## Oryza sativa PIMT1, protein-L-isoaspartate(D-aspartate) O-methyltransferase [Q6ZJ17]

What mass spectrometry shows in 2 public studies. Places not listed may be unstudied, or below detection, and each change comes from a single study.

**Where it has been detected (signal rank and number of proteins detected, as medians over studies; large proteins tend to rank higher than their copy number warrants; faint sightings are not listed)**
  shoot	no. 1500 of 4300 (1 study)
  shoot (Oryza sativa with Rhizoctonia solani)	no. 1800 of 4300 (1 study)
  seedling	no. 2200 of 4200 (1 study)